Title: Metabolites identified in a Faecalibacterium prausnitzii culture grown 72 h without bile acids

Faecalibacterium prausnitzii is a strictly anaerobic, butyrate-producing bacterium and one of the most abundant members of the healthy human colonic microbiota. Strain ATCC 27768 was grown for 72 hours in growth medium with no bile acids added, as the untreated reference in a study of how gut bacteria respond to bile acids. Compounds were named by matching tandem mass spectra to public spectral libraries.

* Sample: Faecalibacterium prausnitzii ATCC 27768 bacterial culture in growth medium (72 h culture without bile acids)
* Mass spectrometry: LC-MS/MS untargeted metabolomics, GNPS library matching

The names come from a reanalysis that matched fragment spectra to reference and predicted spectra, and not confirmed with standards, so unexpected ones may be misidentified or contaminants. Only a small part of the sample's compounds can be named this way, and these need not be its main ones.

Cyclo(Trp-Pro); cyclo(Tyr-Pro); N-Acetylphenylalanine; N-Acetyltryptophan.

N-acetylphenylalanine and N-acetyltryptophan are acetylated aromatic amino acids that can come from bacterial metabolism. The cyclic dipeptides cyclo(Trp-Pro) and cyclo(Tyr-Pro) may be bacterial products, but they can also form in heated peptone media.